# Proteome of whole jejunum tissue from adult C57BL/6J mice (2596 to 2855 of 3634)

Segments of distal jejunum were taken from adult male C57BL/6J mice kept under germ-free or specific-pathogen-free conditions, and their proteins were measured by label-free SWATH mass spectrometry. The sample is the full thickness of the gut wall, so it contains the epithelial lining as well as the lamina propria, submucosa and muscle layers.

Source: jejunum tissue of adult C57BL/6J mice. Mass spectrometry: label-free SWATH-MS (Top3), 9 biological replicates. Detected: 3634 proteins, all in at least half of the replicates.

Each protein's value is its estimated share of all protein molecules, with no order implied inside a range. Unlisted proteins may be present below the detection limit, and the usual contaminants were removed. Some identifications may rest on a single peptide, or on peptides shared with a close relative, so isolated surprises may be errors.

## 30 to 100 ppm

| symbol | accession | description |
| --- | --- | --- |
| Abcd1 | P48410 | ATP-binding cassette sub-family D member 1 |
| Abhd11 | Q8K4F5 | sn-1-specific diacylglycerol lipase ABHD11 |
| Abhd3 | Q91ZH7 | Phospholipase ABHD3 |
| Abi1 | Q8CBW3 | Abl interactor 1 |
| Abr | Q5SSL4 | Active breakpoint cluster region-related protein |
| Ada | P03958 | Adenosine deaminase |
| Adnp | Q9Z103 | Activity-dependent neuroprotector homeobox protein |
| Alcam | Q61490 | CD166 antigen |
| Aldh1l2 | Q8K009 | Mitochondrial 10-formyltetrahydrofolate dehydrogenase |
| Aldh7a1 | Q9DBF1 | Alpha-aminoadipic semialdehyde dehydrogenase |
| Ampd2 | Q9DBT5 | AMP deaminase 2 |
| Ankfy1 | Q810B6 | Rabankyrin-5 |
| Ano10 | Q8BH79 | Anoctamin-10 |
| Ap3m1 | Q9JKC8 | AP-3 complex subunit mu-1 |
| Apoh | Q01339 | Beta-2-glycoprotein 1 |
| Arrb1 | Q8BWG8 | Beta-arrestin-1 |
| Atp6v1g1 | Q9CR51 | V-type proton ATPase subunit G 1 |
| Bag2 | Q91YN9 | BAG family molecular chaperone regulator 2 |
| Bpnt2 | Q80V26 | Golgi-resident adenosine 3',5'-bisphosphate 3'-phosphatase |
| Bspry | Q80YW5 | B box and SPRY domain-containing protein |
| Bysl | O54825 | Bystin |
| Casp6 | O08738 | Caspase-6 |
| Ccdc43 | Q9CR29 | Coiled-coil domain-containing protein 43 |
| Ccdc9 | Q8VC31 | Coiled-coil domain-containing protein 9 |
| Cd151 | O35566 | CD151 antigen |
| Cd44 | P15379 | CD44 antigen |
| Cd81 | P35762 | CD81 antigen |
| Cdc16 | Q8R349 | Cell division cycle protein 16 homolog |
| Cdk11b | P24788 | Cyclin-dependent kinase 11B |
| Cdk5rap3 | Q99LM2 | CDK5 regulatory subunit-associated protein 3 |
| Celf2 | Q9Z0H4 | CUGBP Elav-like family member 2 |
| Cert1 | Q9EQG9 | Ceramide transfer protein |
| Cgref1 | Q8R1U2 | Cell growth regulator with EF hand domain protein 1 |
| Chchd7 | Q8K2Q5 | Coiled-coil-helix-coiled-coil-helix domain-containing protein 7 |
| Chmp1a | Q921W0 | Charged multivesicular body protein 1a |
| Cmpk2 | Q3U5Q7 | UMP-CMP kinase 2, mitochondrial |
| Coa6 | Q8BGD8 | Cytochrome c oxidase assembly factor 6 homolog |
| Cobll1 | Q3UMF0 | Cordon-bleu protein-like 1 |
| Cops5 | O35864 | COP9 signalosome complex subunit 5 |
| Coq3 | Q8BMS4 | Ubiquinone biosynthesis O-methyltransferase, mitochondrial |
| Coq7 | P97478 | NADPH-dependent 3-demethoxyubiquinone 3-hydroxylase, mitochondrial |
| Cox20 | Q9D7J4 | Cytochrome c oxidase assembly protein COX20, mitochondrial |
| Cpq | Q9WVJ3 | Carboxypeptidase Q |
| Cpsf2 | O35218 | Cleavage and polyadenylation specificity factor subunit 2 |
| Cpsf7 | Q8BTV2 | Cleavage and polyadenylation specificity factor subunit 7 |
| Cr1l | Q64735 | Complement component receptor 1-like protein |
| Creld2 | Q9CYA0 | Protein disulfide isomerase Creld2 |
| Crocc | Q8CJ40 | Rootletin |
| Csnk2a2 | O54833 | Casein kinase II subunit alpha' |
| Cul5 | Q9D5V5 | Cullin-5 |
| Cwc15 | Q9JHS9 | Spliceosome-associated protein CWC15 homolog |
| Cyp2c29 | Q64458 | Cytochrome P450 2C29 |
| Czib | Q8BHG2 | CXXC motif containing zinc binding protein |
| Dcaf13 | Q6PAC3 | DDB1- and CUL4-associated factor 13 |
| Dcun1d1 | Q9QZ73 | DCN1-like protein 1 |
| Dcxr | Q91X52 | L-xylulose reductase |
| Ddc | O88533 | Aromatic-L-amino-acid decarboxylase |
| Dnajc10 | Q9DC23 | DnaJ homolog subfamily C member 10 |
| Dohh | Q99LN9 | Deoxyhypusine hydroxylase |
| Dpp7 | Q9ET22 | Dipeptidyl peptidase 2 |
| Dr1 | Q91WV0 | Protein Dr1 |
| Dynll1 | P63168 | Dynein light chain 1, cytoplasmic |
| Dynll2 | Q9D0M5 | Dynein light chain 2, cytoplasmic |
| Efnb1 | P52795 | Ephrin-B1 |
| Eif1a | Q60872 | Eukaryotic translation initiation factor 1A |
| Eif2b5 | Q8CHW4 | Translation initiation factor eIF2B subunit epsilon |
| Enoph1 | Q8BGB7 | Enolase-phosphatase E1 |
| Epn1 | Q80VP1 | Epsin-1 |
| Erg28 | Q9ERY9 | Ergosterol biosynthetic protein 28 homolog |
| Esrp1 | Q3US41 | Epithelial splicing regulatory protein 1 |
| Fah | P35505 | Fumarylacetoacetase |
| Fam151a | Q8QZW3 | Protein FAM151A |
| Fam98a | Q3TJZ6 | Protein FAM98A |
| Far1 | Q922J9 | Fatty acyl-CoA reductase 1 |
| Farp1 | F8VPU2 | FERM, ARHGEF and pleckstrin domain-containing protein 1 |
| Fhl2 | O70433 | Four and a half LIM domains protein 2 |
| Fhl3 | Q9R059 | Four and a half LIM domains protein 3 |
| Fxn | O35943 | Frataxin, mitochondrial |
| Galnt1 | O08912 | Polypeptide N-acetylgalactosaminyltransferase 1 |
| Gapvd1 | Q6PAR5 | GTPase-activating protein and VPS9 domain-containing protein 1 |
| Gatad2a | Q8CHY6 | Transcriptional repressor p66 alpha |
| Gcsh | Q91WK5 | Glycine cleavage system H protein, mitochondrial |
| Gfer | P56213 | FAD-linked sulfhydryl oxidase ALR |
| Gfm2 | Q8R2Q4 | Ribosome-releasing factor 2, mitochondrial |
| Gla | P51569 | Alpha-galactosidase A |
| Gltp | Q9JL62 | Glycolipid transfer protein |
| Gm2a | Q60648 | Ganglioside GM2 activator |
| Gpkow | Q56A08 | G-patch domain and KOW motifs-containing protein |
| Gstt1 | Q64471 | Glutathione S-transferase theta-1 |
| Guk1 | Q64520 | Guanylate kinase |
| Gusb | P12265 | Beta-glucuronidase |
| H2ac21 | Q64522 | Histone H2A type 2-B |
| Hagh | Q99KB8 | Hydroxyacylglutathione hydrolase, mitochondrial |
| Hook3 | Q8BUK6 | Protein Hook homolog 3 |
| Hopx | Q8R1H0 | Homeodomain-only protein |
| Hsd3b3 | P26150 | 3 beta-hydroxysteroid dehydrogenase/Delta 5-->4-isomerase type 3 |
| Hspa1l | P16627 | Heat shock 70 kDa protein 1-like |
| Imp3 | Q921Y2 | U3 small nucleolar ribonucleoprotein protein IMP3 |
| Ipo9 | Q91YE6 | Importin-9 |
| Isca1 | Q9D924 | Iron-sulfur cluster assembly 1 homolog, mitochondrial |
| Iscu | Q9D7P6 | Iron-sulfur cluster assembly enzyme ISCU |
| Ivns1abp | Q920Q8 | Influenza virus NS1A-binding protein homolog |
| Kdm1a | Q6ZQ88 | Lysine-specific histone demethylase 1A |
| Kdm5b | Q80Y84 | Lysine-specific demethylase 5B |
| Klk1 | P15947 | Kallikrein-1 |
| Kpna4 | O35343 | Importin subunit alpha-3 |
| L2hgdh | Q91YP0 | L-2-hydroxyglutarate dehydrogenase, mitochondrial |
| Lamtor3 | O88653 | Ragulator complex protein LAMTOR3 |
| Lipe | P54310 | Hormone-sensitive lipase |
| Ltbp4 | Q8K4G1 | Latent-transforming growth factor beta-binding protein 4 |
| Lyar | Q08288 | Cell growth-regulating nucleolar protein |
| Mark2 | Q05512 | Serine/threonine-protein kinase MARK2 |
| Mgat4a | Q812G0 | Alpha-1,3-mannosyl-glycoprotein 4-beta-N-acetylglucosaminyltransferase A |
| Mia3 | Q8BI84 | Transport and Golgi organization protein 1 homolog |
| Micos10 | Q7TNS2 | MICOS complex subunit Mic10 |
| Mmgt1 | Q8K273 | ER membrane protein complex subunit 5 |
| Mrpl21 | Q9D1N9 | Large ribosomal subunit protein bL21m |
| Mrpl44 | Q9CY73 | Large ribosomal subunit protein mL44 |
| Mrps2 | Q924T2 | Small ribosomal subunit protein uS2m |
| Mrps26 | Q80ZS3 | Small ribosomal subunit protein mS26 |
| Mrps33 | Q9D2R8 | Small ribosomal subunit protein mS33 |
| Mrps6 | P58064 | Small ribosomal subunit protein bS6m |
| Msi2 | Q920Q6 | RNA-binding protein Musashi homolog 2 |
| Mta3 | Q924K8 | Metastasis-associated protein MTA3 |
| Mthfd2 | P18155 | Bifunctional methylenetetrahydrofolate dehydrogenase/cyclohydrolase, mitochondrial |
| Mug1 | P28665 | Murinoglobulin-1 |
| Naa10 | Q9QY36 | N-alpha-acetyltransferase 10 |
| Naa25 | Q8BWZ3 | N-alpha-acetyltransferase 25, NatB auxiliary subunit |
| Naaa | Q9D7V9 | N-acylethanolamine-hydrolyzing acid amidase |
| Nae1 | Q8VBW6 | NEDD8-activating enzyme E1 regulatory subunit |
| Nagk | Q9QZ08 | N-acetyl-D-glucosamine kinase |
| Ncaph | Q8C156 | Condensin complex subunit 2 |
| Ncbp2 | Q9CQ49 | Nuclear cap-binding protein subunit 2 |
| Ncoa5 | Q91W39 | Nuclear receptor coactivator 5 |
| Ndrg2 | Q9QYG0 | Protein NDRG2 |
| Nek7 | Q9ES74 | Serine/threonine-protein kinase Nek7 |
| Nemf | Q8CCP0 | Ribosome quality control complex subunit NEMF |
| Nhp2 | Q9CRB2 | H/ACA ribonucleoprotein complex subunit 2 |
| Nifk | Q91VE6 | MKI67 FHA domain-interacting nucleolar phosphoprotein |
| Nol11 | Q8BJW5 | Nucleolar protein 11 |
| Nop10 | Q9CQS2 | H/ACA ribonucleoprotein complex subunit 3 |
| Nop16 | Q9CPT5 | Nucleolar protein 16 |
| Nr3c1 | P06537 | Glucocorticoid receptor |
| Oas1a | P11928 | 2'-5'-oligoadenylate synthase 1A |
| Ocln | Q61146 | Occludin |
| Osbp | Q3B7Z2 | Oxysterol-binding protein 1 |
| Paf1 | Q8K2T8 | RNA polymerase II-associated factor 1 homolog |
| Pcsk1n | Q9QXV0 | ProSAAS |
| Pdcd11 | Q6NS46 | Protein RRP5 homolog |
| Pea15 | Q62048 | Astrocytic phosphoprotein PEA-15 |
| Pin1 | Q9QUR7 | Peptidyl-prolyl cis-trans isomerase NIMA-interacting 1 |
| Pla2g4a | P47713 | Cytosolic phospholipase A2 |
| Pld3 | O35405 | 5'-3' exonuclease PLD3 |
| Plod3 | Q9R0E1 | Multifunctional procollagen lysine hydroxylase and glycosyltransferase LH3 |
| Plscr1 | Q9JJ00 | Phospholipid scramblase 1 |
| Pnliprp2 | P17892 | Pancreatic lipase-related protein 2 |
| Pola2 | P33611 | DNA polymerase alpha subunit B |
| Polr2g | P62488 | DNA-directed RNA polymerase II subunit RPB7 |
| Ppm1b | P36993 | Protein phosphatase 1B |
| Ppp1cc | P63087 | Serine/threonine-protein phosphatase PP1-gamma catalytic subunit |
| Ppp3r1 | Q63810 | Calcineurin subunit B type 1 |
| Ppp4r3a | Q6P2K6 | Serine/threonine-protein phosphatase 4 regulatory subunit 3A |
| Ppp6r3 | Q922D4 | Serine/threonine-protein phosphatase 6 regulatory subunit 3 |
| Praf2 | Q9JIG8 | PRA1 family protein 2 |
| Prkaca | P05132 | cAMP-dependent protein kinase catalytic subunit alpha |
| Prkacb | P68181 | cAMP-dependent protein kinase catalytic subunit beta |
| Prkag1 | O54950 | 5'-AMP-activated protein kinase subunit gamma-1 |
| Prkar2b | P31324 | cAMP-dependent protein kinase type II-beta regulatory subunit |
| Prkca | P20444 | Protein kinase C alpha type |
| Prkra | Q9WTX2 | Interferon-inducible double-stranded RNA-dependent protein kinase activator A |
| Prrc1 | Q3UPH1 | Protein PRRC1 |
| Prune1 | Q8BIW1 | Exopolyphosphatase PRUNE1 |
| Ptpn1 | P35821 | Tyrosine-protein phosphatase non-receptor type 1 |
| Pum3 | Q8BKS9 | Pumilio homolog 3 |
| Pwp2 | Q8BU03 | Periodic tryptophan protein 2 homolog |
| Pym1 | Q8CHP5 | Partner of Y14 and mago |
| Rab5b | P61021 | Ras-related protein Rab-5B |
| Rab9a | Q9R0M6 | Ras-related protein Rab-9A |
| Rad50 | P70388 | DNA repair protein RAD50 |
| Rbm12 | Q8R4X3 | RNA-binding protein 12 |
| Rbx1 | P62878 | E3 ubiquitin-protein ligase RBX1 |
| Reep5 | Q60870 | Receptor expression-enhancing protein 5 |
| Rela | Q04207 | Transcription factor p65 |
| Rexo2 | Q9D8S4 | Oligoribonuclease, mitochondrial |
| Rhoc | Q62159 | Rho-related GTP-binding protein RhoC |
| Rhpn2 | Q8BWR8 | Rhophilin-2 |
| Rmdn1 | Q9DCV4 | Regulator of microtubule dynamics protein 1 |
| Rnase4 | Q9JJH1 | Ribonuclease 4 |
| Romo1 | P60603 | Reactive oxygen species modulator 1 |
| Rpap2 | Q8VC34 | Putative RNA polymerase II subunit B1 CTD phosphatase Rpap2 |
| Rpp30 | O88796 | Ribonuclease P protein subunit p30 |
| Rps19bp1 | Q8C6B9 | Active regulator of SIRT1 |
| Rras2 | P62071 | Ras-related protein R-Ras2 |
| Rrp1 | P56183 | Ribosomal RNA processing protein 1 homolog A |
| Rrp9 | Q91WM3 | U3 small nucleolar RNA-interacting protein 2 |
| S100a4 | P07091 | Protein S100-A4 |
| Sco2 | Q8VCL2 | Protein SCO2 homolog, mitochondrial |
| Scrib | Q80U72 | Protein scribble homolog |
| Scyl1 | Q9EQC5 | N-terminal kinase-like protein |
| Sdcbp | O08992 | Syntenin-1 |
| Sdr39u1 | Q5M8N4 | Epimerase family protein SDR39U1 |
| Sema7a | Q9QUR8 | Semaphorin-7A |
| Setd3 | Q91WC0 | Actin-histidine N-methyltransferase |
| Sf3b4 | Q8QZY9 | Splicing factor 3B subunit 4 |
| Sf3b5 | Q923D4 | Splicing factor 3B subunit 5 |
| Siae | P70665 | Sialate O-acetylesterase |
| Slc39a11 | Q8BWY7 | Zinc transporter ZIP11 |
| Slc43a2 | Q8CGA3 | Large neutral amino acids transporter small subunit 4 |
| Slc7a1 | Q09143 | High affinity cationic amino acid transporter 1 |
| Slc7a5 | Q9Z127 | Large neutral amino acids transporter small subunit 1 |
| Slk | O54988 | STE20-like serine/threonine-protein kinase |
| Smchd1 | Q6P5D8 | Structural maintenance of chromosomes flexible hinge domain-containing protein 1 |
| Smpdl3a | P70158 | Cyclic GMP-AMP phosphodiesterase SMPDL3A |
| Sms | P97355 | Spermine synthase |
| Spcs1 | Q9D958 | Signal peptidase complex subunit 1 |
| Spcs3 | Q6ZWQ7 | Signal peptidase complex subunit 3 |
| Sptlc2 | P97363 | Serine palmitoyltransferase 2 |
| Sqstm1 | Q64337 | Sequestosome-1 |
| Stag2 | O35638 | Cohesin subunit SA-2 |
| Stam2 | O88811 | Signal transducing adapter molecule 2 |
| Stau1 | Q9Z108 | Double-stranded RNA-binding protein Staufen homolog 1 |
| Stx17 | Q9D0I4 | Syntaxin-17 |
| Sun2 | Q8BJS4 | SUN domain-containing protein 2 |
| Susd2 | Q9DBX3 | Sushi domain-containing protein 2 |
| Syap1 | Q9D5V6 | Synapse-associated protein 1 |
| Syngr2 | O55101 | Synaptogyrin-2 |
| Syvn1 | Q9DBY1 | E3 ubiquitin-protein ligase synoviolin |
| Tapbp | Q9R233 | Tapasin |
| Tbc1d15 | Q9CXF4 | TBC1 domain family member 15 |
| Tbl3 | Q8C4J7 | Transducin beta-like protein 3 |
| Thoc2 | B1AZI6 | THO complex subunit 2 |
| Timm10 | P62073 | Mitochondrial import inner membrane translocase subunit Tim10 |
| Tk1 | P04184 | Thymidine kinase, cytosolic |
| Tmem120a | Q8C1E7 | Transmembrane protein 120A |
| Tmx3 | Q8BXZ1 | Protein disulfide-isomerase TMX3 |
| Tnpo3 | Q6P2B1 | Transportin-3 |
| Tpmt | O55060 | Thiopurine S-methyltransferase |
| Trappc5 | Q9CQA1 | Trafficking protein particle complex subunit 5 |
| Trmt1 | Q3TX08 | tRNA (guanine(26)-N(2))-dimethyltransferase |
| Trmt6 | Q8CE96 | tRNA (adenine(58)-N(1))-methyltransferase non-catalytic subunit TRM6 |
| Tspan3 | Q9QY33 | Tetraspanin-3 |
| Tuba1c | P68373 | Tubulin alpha-1C chain |
| Tubb2b | Q9CWF2 | Tubulin beta-2B chain |
| Ube2r2 | Q6ZWZ2 | Ubiquitin-conjugating enzyme E2 R2 |
| Ube2v1 | Q9CZY3 | Ubiquitin-conjugating enzyme E2 variant 1 |
| Ubl4a | P21126 | Ubiquitin-like protein 4A |
| Ublcp1 | Q8BGR9 | Ubiquitin-like domain-containing CTD phosphatase 1 |
| Ubqln4 | Q99NB8 | Ubiquilin-4 |
| Ugt2a3 | Q8BWQ1 | UDP-glucuronosyltransferase 2A3 |
| Unc119b | Q8C4B4 | Protein unc-119 homolog B |
| Unc45a | Q99KD5 | Protein unc-45 homolog A |
| Utp4 | Q8R2N2 | U3 small nucleolar RNA-associated protein 4 homolog |
| Vkorc1 | Q9CRC0 | Vitamin K epoxide reductase complex subunit 1 |
| Vmp1 | Q99KU0 | Vacuole membrane protein 1 |
| Xpo4 | Q9ESJ0 | Exportin-4 |
| Yap1 | P46938 | Transcriptional coactivator YAP1 |
| Zbtb8os | Q505B7 | Protein archease |
| Zc3h15 | Q3TIV5 | Zinc finger CCCH domain-containing protein 15 |
| Zmpste24 | Q80W54 | CAAX prenyl protease 1 homolog |
| Znrd2 | P56873 | Protein ZNRD2 |